SPD1 (Protein SEEDLING PLASTID DEVELOPMENT 1) in Arabidopsis thaliana [F4J3R7]

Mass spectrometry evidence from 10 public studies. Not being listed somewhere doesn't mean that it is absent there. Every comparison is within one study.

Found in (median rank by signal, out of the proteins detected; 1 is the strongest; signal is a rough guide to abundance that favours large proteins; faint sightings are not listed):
- seedling	rank 3300 of 6100 (4 studies, 1600 to 4300)
- shoot	rank 3700 of 6100 (2 studies, 3600 to 3900)
- whole plant	rank 6100 of 10000 (1 study)

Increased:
- carbon starvation vs control with carbon, in atg5 knockout, in Arabidopsis thaliana plants: 2.5-fold (n=4)
- carbon starvation vs control with carbon, in atg7 knockout, in Arabidopsis thaliana plants: 2.1-fold (n=4)

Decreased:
- 48 h phosphate resupply vs continued phosphate starvation, in shoots of Arabidopsis thaliana seedlings: 5.6-fold (n=4)

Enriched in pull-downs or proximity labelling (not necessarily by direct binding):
- YFP-RH3 pull-down vs untransformed control, Pst DC3000 (HopZ1a) inoculated, in anti-GFP pull-downs from leaves of adult Arabidopsis thaliana plants inoculated with Pseudomonas syringae pv. tomato DC3000 (HopZ1a): 3.9-fold (n=3)
- AHA-labelled click enrichment vs no-AHA control, in click-enriched newly synthesized proteins from Arabidopsis thaliana seedlings: 2.8-fold (n=4)